## Proteins near SUTU-7 in Caenorhabditis elegans lacking macoilin: TurboID labelling compared with an ER-membrane TurboID control

SUTU-7, an ST7 homolog, and macoilin (MACO-1) are endoplasmic reticulum membrane proteins that form a complex. Worms carrying TurboID-tagged SUTU-7 in a maco-1 mutant background were fed biotin, and biotinylated proteins were captured from whole L4 and young adult animals on streptavidin. These were compared with worms expressing TurboID fused to the general ER protein SEC-61.B from the same promoters, to discount labelling that any ER membrane protein would produce. This shows which SUTU-7 neighbours remain when macoilin is missing.

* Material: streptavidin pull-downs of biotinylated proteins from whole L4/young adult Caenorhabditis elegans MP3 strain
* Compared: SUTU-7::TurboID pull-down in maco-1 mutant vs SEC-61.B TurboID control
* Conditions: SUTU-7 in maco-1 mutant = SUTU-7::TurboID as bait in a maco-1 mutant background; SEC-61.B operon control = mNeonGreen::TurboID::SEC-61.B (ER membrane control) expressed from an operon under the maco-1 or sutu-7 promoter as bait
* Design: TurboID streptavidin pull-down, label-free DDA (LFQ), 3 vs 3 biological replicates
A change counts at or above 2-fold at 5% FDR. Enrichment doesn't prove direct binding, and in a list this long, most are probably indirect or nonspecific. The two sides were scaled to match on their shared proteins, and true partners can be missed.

Of 2014 proteins tested, 267 were enriched.

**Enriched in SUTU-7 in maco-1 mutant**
gene name	accession	name	factor	same direction in
F11A10.5	Q19337	Protein ST7 homolog	1400-fold	3/3
shl-1	Q95XD1	BTB domain-containing protein	30-fold	3/3
unc-47	P34579	Vesicular GABA transporter	27-fold	3/3
pes-23	Q19442	MFS domain-containing protein	18-fold	3/3
mrp-2	Q20943	ABC-type glutathione-S-conjugate transporter	17-fold	3/3
jbts-14	Q20687	Transmembrane protein 237 homolog	17-fold	3/3
eppl-1	P91408	Ethanolamine-phosphate phospho-lyase homolog 1	13-fold	3/3
deg-3	P54244	Acetylcholine receptor subunit alpha-type deg-3	12-fold	3/3
mrp-1	Q3S1M2	ABC-type glutathione-S-conjugate transporter	11-fold	3/3
CELE_Y79H2A.2	Q9U1R9	MARVEL domain-containing protein	11-fold	3/3
eat-4	P34644	Probable vesicular glutamate transporter eat-4	10-fold	3/3
CELE_Y48G8AL.13	Q9BL09	TLC domain-containing protein	9.4-fold	3/3
adah-1	H2KYI5	A_deaminase domain-containing protein	9.2-fold	2/2
trpa-1	Q18297	Transient receptor potential cation channel subfamily A member 1 homolog	9.1-fold	3/3
pept-2	Q17758	Peptide transporter family 2	8.3-fold	3/3
C35D10.1	Q8WQG1	ER membrane protein complex subunit 7 homolog	8.2-fold	3/3
cca-1	Q7Z003	Voltage-dependent T-type calcium channel subunit alpha	8.2-fold	3/3
C23H3.2	H2KYX4	DUF3810 domain-containing protein	7.9-fold	3/3
kcc-3	Q09573	Potassium/chloride cotransporter 3	7.8-fold	3/3
CELE_F13H10.9	A0FLR4	Uncharacterized protein	7.8-fold	3/3
prp-40	P34600	WW domain-containing protein ZK1098.1	7.4-fold	3/3
CELE_F39B2.8	O45500	G_PROTEIN_RECEP_F3_4 domain-containing protein	7-fold	3/3
catp-3	O16331	Cation_ATPase_N domain-containing protein	7-fold	3/3
stt-3	P46975	Dolichyl-diphosphooligosaccharide--protein glycosyltransferase subunit stt-3	6.9-fold	3/3
ZK858.5	Q94421	TM2 domain-containing protein ZK858.5	6.6-fold	3/3
F53B1.2	Q20696	Sphingomyelin synthase-related 1	6.5-fold	3/3
CELE_W03G11.2	Q23151	Uncharacterized protein	6.4-fold	3/3
acy-1	Q19523	Adenylyl CYclase	5.9-fold	3/3
inx-13	O44887	Innexin	5.4-fold	3/3
ncx-3	G5ECW0	Na/Ca eXchangers	5.3-fold	3/3
ZK686.3	P34669	Probable dolichyl-diphosphooligosaccharide--protein glycosyltransferase subunit 3	5.2-fold	3/3
daf-36	Q17938	Cholesterol 7-desaturase	5.1-fold	3/3
egl-19	Q8MQA1	Voltage-dependent L-type calcium channel subunit alpha	5.1-fold	3/3
ida-1	G5EGJ5	Receptor-type tyrosine-protein phosphatase-like ida-1	4.9-fold	3/3
tat-2	U4PBV8	Phospholipid-transporting ATPase	4.8-fold	3/3
CELE_T26A5.6	Q22794	UDENN domain-containing protein	4.6-fold	3/3
clh-1	Q22833	Chloride channel protein	4.6-fold	3/3
abt-2	Q1RS86	ABC Transporter family	4.5-fold	3/3
dhs-3	A5JYX5	Protein dhs-3	4.4-fold	3/3
kqt-1	Q8MQC5	Potassium channel, KvQLT family	4.4-fold	3/3
C17H12.10	O45081	Ion_trans_2 domain-containing protein	4.3-fold	3/3
CELE_H10E21.5	O76671	RING-type domain-containing protein	4.2-fold	3/3
dhcr-7	G5ED82	DeHydroCholesterol Reductase	4.1-fold	3/3
scp-1	Q18968	Sterol regulatory element-binding protein cleavage-activating protein	4.1-fold	3/3
ostb-1	P45971	Dolichyl-diphosphooligosaccharide--protein glycosyltransferase 48 kDa subunit	4.1-fold	3/3
unc-24	Q7KPQ9	PHB domain-containing protein	4.1-fold	3/3
algn-9	P54002	Alpha-1,2-mannosyltransferase algn-9	4-fold	3/3
C30F12.5	H2KZ48	AbLIM_anchor domain-containing protein	4-fold	3/3
acs-22	Q18916	Fatty Acid CoA Synthetase family	4-fold	3/3
dgk-2	H2KYI9	Diacylglycerol kinase	3.9-fold	3/3
rab-3	Q94986	Ras-related protein Rab-3	3.9-fold	3/3
unc-93	Q93380	Putative potassium channel regulatory protein unc-93	3.9-fold	3/3
alh-11	Q20352	Aldedh domain-containing protein	3.9-fold	3/3
dnj-8	Q95QQ1	DnaJ homolog subfamily C member 16	3.9-fold	3/3
pgp-4	Q20331	p-GlycoProtein related	3.9-fold	3/3
pmr-1	G5EDU1	Calcium-transporting ATPase	3.9-fold	3/3
unc-105	Q09274	Degenerin-like protein unc-105	3.9-fold	3/3
cyp-34a8	O44658	CYtochrome P450 family	3.8-fold	3/3
CELE_T21C9.6	Q22649	Phosphoenolpyruvate synthase	3.8-fold	3/3
F54D1.6	Q20762	Uncharacterized protein F54D1.6	3.8-fold	3/3
abt-4	Q9TXV8	ABC Transporter family	3.7-fold	3/3
lad-2	G5ECX2	Immunoglobulin domain-containing protein Y54G2A.25	3.7-fold	3/3
let-23	P24348	Receptor tyrosine-protein kinase let-23	3.7-fold	3/3
snt-1	P34693	Synaptotagmin-1	3.7-fold	3/3
hpo-3	Q95X60	GlycosylPhosphatidylinositol Anchor Attachment 1 homolog	3.7-fold	3/3
des-2	O76554	Acetylcholine receptor subunit alpha-type des-2	3.6-fold	3/3
CELE_F55B11.2	O17891	DUF19 domain-containing protein	3.6-fold	3/3
ncx-1	G5EF08	Na/Ca eXchangers	3.6-fold	3/3
tric-1B.1	Q9NA75	Trimeric intracellular cation channel type 1B.1	3.5-fold	3/3
best-20	Q965X4	Bestrophin homolog	3.5-fold	3/3
del-9	Q18077	DEgenerin Like	3.5-fold	3/3
rfth-1	Q23444	Man(5)GlcNAc(2)-PP-dolichol translocation protein RFT1	3.4-fold	3/3
clh-5	G5EGT4	Chloride channel protein	3.4-fold	3/3
clh-2	G5EG93	CBS domain-containing protein	3.3-fold	3/3
cyp-13A10	Q09653	Putative cytochrome P450 CYP13A10	3.3-fold	3/3
mec-2	Q27433	Mechanosensory protein 2	3.3-fold	3/3
inx-12	O01634	Innexin-12	3.2-fold	3/3
cyp-33c7	O16673	CYtochrome P450 family	3.2-fold	3/3
C36B7.6	Q966P8	Cleft lip and palate transmembrane protein 1 homolog	3.2-fold	3/3
ribo-1	Q9GZH4	Dolichyl-diphosphooligosaccharide--protein glycosyltransferase subunit 1	3.2-fold	3/3
rps-28	Q95Y04	Small ribosomal subunit protein eS28	3.2-fold	3/3
F44B9.5	P34426	Lipid droplet-regulating VLDL assembly factor AUP1 homolog	3.2-fold	3/3
C48B4.6	P34360	Uncharacterized protein C48B4.6	3.1-fold	3/3
slo-2	H9G2R4	Ion_trans_2 domain-containing protein	3.1-fold	3/3
fgt-1	O44827	Facilitated glucose transporter protein 1	3.1-fold	3/3
oig-6	Q9BPN5	Ig-like domain-containing protein	3.1-fold	3/3
rer-1	P52879	Protein RER1 homolog	3.1-fold	3/3
dgn-1	Q22629	Alpha-dystroglycan	3.1-fold	3/3
dhs-22	Q9XVS9	DeHydrogenases, Short chain	3.1-fold	3/3
pept-1	Q21219	Peptide transporter family 1	3.1-fold	3/3
bpl-1	Q9BI98	BPL/LPL catalytic domain-containing protein	3-fold	3/3
CELE_T28F3.5	Q9XUC3	Acetyl-CoA carboxylase	3-fold	3/3
C35C5.10	A6ZJ73	Transmembrane protein 164	3-fold	3/3
anoh-2	H2L2L3	Anoctamin	3-fold	3/3
lgc-50	P41849	Ligand-gated ion channel 50	3-fold	3/3
C15H9.9	Q18032	Protein sleepless	3-fold	3/3
mct-2	Q9UAT3	MFS domain-containing protein	3-fold	3/3
cyp-33c8	O02641	CYtochrome P450 family	3-fold	3/3
acl-12	Q11087	Putative 1-acyl-sn-glycerol-3-phosphate acyltransferase acl-12	3-fold	3/3
itr-1	Q9Y0A1	Inositol 1,4,5-trisphosphate receptor itr-1	3-fold	3/3
rab-33	Q20365	Ras-related protein Rab-33	3-fold	3/3
CELE_Y56A3A.31	A0A1C3NSQ4	SOSS complex subunit A homolog	3-fold	2/2
fat-5	G5ED44	Delta(9)-fatty-acid desaturase fat-5	3-fold	3/3
lgc-10	V6CJ96	Ligand-Gated ion Channel	3-fold	3/3
CELE_K05F1.6	A0A238UKL7	MFS domain-containing protein	2.9-fold	3/3
cdgs-1	P53439	Phosphatidate cytidylyltransferase	2.9-fold	3/3
gpc-1	P54406	Guanine nucleotide-binding protein subunit gamma	2.9-fold	3/3
K05C4.2	Q9XUU9	Protein jagunal homolog	2.9-fold	3/3
CELE_K12H6.6	Q9N5G9	TLC domain-containing protein	2.9-fold	3/3
CELE_Y67D8C.9	H2L0M5	Aminopeptidase	2.9-fold	3/3
CELE_T19D12.4	O76836	VWFA domain-containing protein	2.9-fold	3/3
T19C3.4	Q10010	Uncharacterized protein T19C3.4	2.9-fold	3/3
glb-6	Q18086	Globin-like protein 6	2.8-fold	3/3
CELE_ZC373.2	Q23258	Secreted protein	2.8-fold	3/3
aat-3	A0A0K3AVL7	Amino Acid Transporter	2.8-fold	3/3
snf-11	G5EF43	Transporter	2.8-fold	3/3
frm-4	H2KYZ7	FERM domain-containing protein	2.8-fold	3/3
haf-9	O44897	ABC transmembrane type-1 domain-containing protein	2.8-fold	3/3
CELE_H20J04.1	Q9N5L7	WSN domain-containing protein	2.8-fold	3/3
lnp-1	Q17667	Endoplasmic reticulum junction formation protein lunapark-1	2.8-fold	3/3
hsp-70	O45246	Heat Shock Protein	2.7-fold	3/3
CELE_F29B9.8	Q9GYI7	Serpentine Receptor, class T	2.7-fold	3/3
anat-1	G5EDH7	AANAT (Arylalkylamine N-AcetylTransferase) homolog	2.7-fold	3/3
shw-1	G5EC00	BTB domain-containing protein	2.7-fold	3/3
CELE_T06D8.9	Q22254	Store-operated calcium entry-associated regulatory factor	2.6-fold	3/3
sft-4	Q18864	Surfeit locus protein 4 homolog	2.6-fold	3/3
nra-4	H2KYE0	Nicotinic receptor-associated protein 4	2.6-fold	3/3
CELE_T28D6.5	I2HAF0	CUB domain-containing protein	2.6-fold	3/3
mrp-3	Q19048	Uncharacterized protein	2.6-fold	3/3
CELE_T13H5.8	Q95QB1	Cleft lip and palate transmembrane protein 1-like protein	2.6-fold	3/3
CELE_F28H1.4	P83386	MARVEL domain-containing protein	2.6-fold	3/3
unc-2	A0A3B1E663	EF-hand domain-containing protein	2.6-fold	3/3
emc-2	O76630	ER membrane protein complex subunit 2	2.6-fold	3/3
cyp-33c5	O16671	CYtochrome P450 family	2.5-fold	3/3
tat-1	Q9U280	Phospholipid-transporting ATPase tat-1	2.5-fold	3/3
pigu-1	Q22672	PhosphatidylInositol Glycan anchor biosynthesis class T	2.5-fold	3/3
CELE_W09H1.1	Q9XUJ0	DSPc domain-containing protein	2.5-fold	3/3
CELE_D1007.15	A0A2K5ATL9	Cation-transporting P-type ATPase C-terminal domain-containing protein	2.5-fold	3/3
alh-4	A0A486WWU7	Aldehyde dehydrogenase	2.5-fold	3/3
tram-1	Q9XXK7	Translocating chain-associated membrane protein	2.5-fold	3/3
osm-10	Q22622	Major sperm protein	2.5-fold	3/3
CELE_Y38H6C.20	Q9XX42	Protein kinase domain-containing protein	2.5-fold	3/3
CELE_ZK899.2	Q23660	Acyltransferase 3 domain-containing protein	2.5-fold	3/3
ent-1	G5EDJ3	Equilibrative Nucleoside Transporter	2.5-fold	3/3
hsp-1	P09446	Heat shock protein hsp-1	2.4-fold	3/3
CELE_Y53H1B.2	G5EDV7	Slit-like 3 protein	2.4-fold	3/3
faah-3	O45089	Amidase domain-containing protein	2.4-fold	3/3
CELE_T12G3.4	Q22437	Adipocyte plasma membrane-associated protein	2.4-fold	3/3
ncs-2	P36609	Neuronal calcium sensor 2	2.4-fold	3/3
stdh-1	Q17703	Putative steroid dehydrogenase 1	2.4-fold	3/3
C38C10.2	Q03567	Uncharacterized transporter slc-17.2	2.4-fold	3/3
aat-6	Q22397	Amino acid transporter protein 6	2.4-fold	3/3
ssp-9	Q23058	Sperm-specific class P protein 9/11	2.3-fold	3/3
snf-3	G5EBN9	Sodium- and chloride-dependent betaine transporter	2.3-fold	3/3
CELE_T26A8.1	Q22806	Permeability-Determining Transcription Factor	2.3-fold	3/3
ncx-2	H2KYP2	Na_Ca_ex domain-containing protein	2.3-fold	3/3
toc-1	Q45EL5	Similar to Transporter Of divalent Cations	2.3-fold	2/2
atgp-1	Q9XVU3	Aamy domain-containing protein	2.3-fold	3/3
kcc-2	H2KZC3	K+/Cl-Cotransporter	2.3-fold	3/3
glt-4	Q22682	Putative sodium-dependent excitatory amino acid transporter glt-4	2.3-fold	2/2
Y45F10C.4	O45944	UPF0375 protein Y45F10C.4	2.3-fold	3/3
aqp-2	Q17571	AQuaPorin or aquaglyceroporin related	2.3-fold	3/3
mboa-6	O01925	Lysophospholipid acyltransferase 5	2.3-fold	3/3
mboa-7	Q19468	Membrane-bound acylglycerophosphatidylinositol O-acyltransferase mboa-7	2.3-fold	3/3
sup-1	Q9XWU2	Protein SUP-1	2.3-fold	3/3
syg-1	B1Q236	Synaptogenesis protein syg-1	2.3-fold	3/3
B0495.7	Q09216	Putative endoplasmic reticulum metallopeptidase 1-A	2.3-fold	3/3
abts-1	B3WFV9	Anion exchange protein	2.3-fold	3/3
CELE_Y7A5A.1	Q9XVZ2	Delta(24)-sterol reductase	2.3-fold	3/3
fat-6	G5EGN2	Delta(9)-fatty-acid desaturase fat-6	2.2-fold	3/3
faah-1	Q17449	Fatty acid amide hydrolase 1	2.2-fold	3/3
ept-1	O44732	EthanolaminePhosphoTransferase 1 homolog	2.2-fold	3/3
pgp-2	A0A0K3AQN5	p-GlycoProtein related	2.2-fold	3/3
CELE_Y9C12A.1	Q9N4P4	Tumor protein p53-inducible protein 11	2.2-fold	3/3
C48E7.1	O02082	Uncharacterized protein	2.2-fold	3/3
CELE_R186.3	Q22013	Signal recognition particle receptor subunit beta	2.2-fold	3/3
snb-1	O02495	Synaptobrevin-1	2.2-fold	3/3
emr-1	O01971	Emerin homolog 1	2.2-fold	3/3
CELE_ZK688.11	Q27GV3	Transmembrane protein	2.2-fold	3/3
mct-6	O17328	MFS domain-containing protein	2.2-fold	3/3
letm-1	Q9XVM0	LETM1 (Leucine zipper, EF-hand, TransMembrane mitochondrial protein) homolog	2.2-fold	3/3
CELE_Y2H9A.4	H8ESD3	Transmembrane protein	2.2-fold	3/3
mct-4	H2L0E6	MFS_4 domain-containing protein	2.2-fold	3/3
kcc-1	S6FWN4	K+/Cl-Cotransporter	2.2-fold	3/3
vem-1	Q7YZW5	Protein vem-1	2.2-fold	3/3
sto-1	Q19200	Stomatin-1	2.2-fold	3/3
CELE_M01F1.4	Q21453	Transmembrane protein 245	2.2-fold	3/3
CELE_K09G1.1	D9N147	MARVEL domain-containing protein	2.2-fold	3/3
F35C8.5	Q20027	Cholesterol 25-hydroxylase-like protein	2.2-fold	3/3
gale-1	Q564Q1	UDP-glucose 4-epimerase	2.2-fold	3/3
nduo-5	P24896	NADH-ubiquinone oxidoreductase chain 5	2.2-fold	3/3
sptl-2	Q20375	Serine palmitoyltransferase 2	2.1-fold	3/3
cee-1	Q19824	Conserved Edge Expressed protein	2.1-fold	3/3
CELE_F17E9.5	O61521	DUF7087 domain-containing protein	2.1-fold	3/3
CELE_ZK858.6	B3WFW5	Transmembrane 9 superfamily member	2.1-fold	3/3
CELE_F40A3.2	O16265	EGF-like domain-containing protein	2.1-fold	3/3
arl-3	O45379	ADP-ribosylation factor-like protein 3	2.1-fold	3/3
svh-2	H2KZU7	Tyrosine-protein kinase receptor svh-2	2.1-fold	3/3
mboa-3	G5EC53	Lysophospholipid acyltransferase	2.1-fold	3/3
C46C2.2	Q18655	MFS domain-containing protein	2.1-fold	3/3
CELE_Y87G2A.13	Q9U1P9	Lysosomal cobalamin transporter	2.1-fold	3/3
pod-2	H2L0M0	Acetyl-CoA carboxylase	2.1-fold	3/3
sptl-3	Q9XVI6	Serine palmitoyltransferase 3	2.1-fold	3/3
F40B5.2	Q09320	Putative metallophosphoesterase F40B5.2	2.1-fold	3/3
epg-3	Q9XWU8	Ectopic P granules protein 3	2.1-fold	3/3
inx-8	Q23593	Innexin-8	2.1-fold	3/3
folt-2	O45166	Folate-like transporter 2	2.1-fold	3/3
nkcc-1	H8ESD5	Na-K-Cl Cotransporter homolog	2-fold	3/3
CELE_Y51F10.4	Q8WTK1	Aa_trans domain-containing protein	2-fold	3/3
C27A7.6	H9G2Z4	MFS domain-containing protein	2-fold	3/3
atgp-2	O45298	Aamy domain-containing protein	2-fold	3/3
lmp-2	Q9GYK0	LAMP (Lysosome-associated membrane protein) homolog	2-fold	3/3
cdr-2	G5ECX9	CaDmium Responsive	2-fold	3/3
lec-12	Q5ZR27	Galectin	2-fold	3/3
ile-1	G5EDE8	ERGIC-53-like protein	2-fold	3/3
ostd-1	P91390	Dolichyl-diphosphooligosaccharide--protein glycosyltransferase subunit 2	2-fold	3/3

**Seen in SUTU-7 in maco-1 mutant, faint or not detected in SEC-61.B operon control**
gene	protein id	description	replicates detected
srb-16	Q20961	Serpentine receptor class beta-16	3/3
CELE_T24E12.5	Q965K6	Regulator of Cold-induced Diapause	3/3
sup-18	P34273	Iodotyrosine dehalogenase 1 homolog	3/3
dop-3	Q6RYS9	Dopamine receptor 3	3/3
ser-3	O44986	G_PROTEIN_RECEP_F1_2 domain-containing protein	3/3
acr-17	Q6F6K3	AcetylCholine Receptor	3/3
CELE_T24C12.1	Q22722	Tetraspanin family protein	3/3
B0228.6	Q09223	Uncharacterized protein B0228.6	3/3
CELE_T13C2.7	Q7JP79	Transmembrane protein	3/3
C44C10.9	A4UVK2	CX domain-containing protein	3/3
acy-4	Q966F9	Adenylate cyclase	3/3
seb-2	P30650	G-protein coupled receptor seb-2	3/3
best-19	O16779	Bestrophin homolog	3/3
seb-3	G5EBF7	SEcretin/class B GPCR	3/3
unc-49	G5ECD3	Ionotropic GABA receptor subunit UNC-49B.3	3/3
cho-1	O02228	High-affinity choline transporter 1	3/3
rnf-121	Q09251	E3 ubiquitin ligase rnf-121	3/3
CELE_ZK721.3	Q9GYF2	G_PROTEIN_RECEP_F1_2 domain-containing protein	3/3
snt-5	O16700	SyNapTotagmin	3/3
CELE_Y71G10AR.4	Q33BL1	P3 protein	3/3
CELE_W03C9.6	Q23149	MFS domain-containing protein	3/3
btb-22	A0A131MD04	BTB domain-containing protein	3/3
trpl-2	Q23141	TRP-channel-Like	3/3
dmsr-8	Q18475	G_PROTEIN_RECEP_F1_2 domain-containing protein	3/3
ser-2	O02213	Tyramine receptor Ser-2	3/3
asic-1	O01635	Degenerin-like protein asic-1	3/3
deg-1	P24585	Degenerin deg-1	3/3
CELE_ZK822.5	Q23616	Sodium-dependent multivitamin transporter	3/3
CELE_F21F3.6	P91269	DUF4149 domain-containing protein	3/3
trpa-2	Q21517	TRPA cation channel homolog	3/3
lgc-30	O61216	Neur_chan_LBD domain-containing protein	3/3
vha-10	P91303	Probable V-type proton ATPase subunit G	3/3
ugtp-1	Q02334	UDP-galactose translocator 1	3/3
CELE_F23F1.6	O17069	AA_permease_C domain-containing protein	3/3
mrp-6	Q19625	Multidrug resistance-associated protein lethal(2)03659	3/3
cyp-35c1	G5ECD0	CYtochrome P450 family	3/3
dmsr-1	Q20929	G-protein coupled receptor dmsr-1	3/3
CELE_K09F5.6	A0A5E4LWH3	Protein tincar	3/3
mfsd-6	Q95Y88	MFS_1_like domain-containing protein	3/3
kcnl-2	V6CLK4	CaMBD domain-containing protein	3/3
cdr-6	G5EET3	CaDmium Responsive	3/3
gar-1	Q18007	Probable muscarinic acetylcholine receptor gar-1	3/3
CELE_T26C5.3	Q22816	Acetyl-coenzyme A transporter 1	3/3
npr-36	Q19295	G_PROTEIN_RECEP_F1_2 domain-containing protein	3/3
CELE_F31D5.2	Q19932	UNC93-like protein MFSD11	3/3
acr-24	H2KML8	AcetylCholine Receptor	3/3
pgp-13	Q19734	p-GlycoProtein related	3/3
cdf-1	Q95QW4	Cation diffusion facilitator family protein 1	3/3
CELE_K02F6.3	O16633	ANK_REP_REGION domain-containing protein	3/3
B0303.11	P34261	Solute carrier family 12 protein B0303.11	3/3
cup-4	P34271	Acetylcholine receptor-like protein cup-4	3/3

The SUTU-7 bait itself leads the list, followed by a range of neuronal and other multi-pass membrane proteins, including the vesicular GABA and glutamate transporters unc-47 and eat-4, the acetylcholine receptor subunit deg-3 and the TRPA channel trpa-1. Their enrichment without macoilin suggests that SUTU-7 can reach these proteins on its own. Proximity labelling marks neighbours, not only direct binders.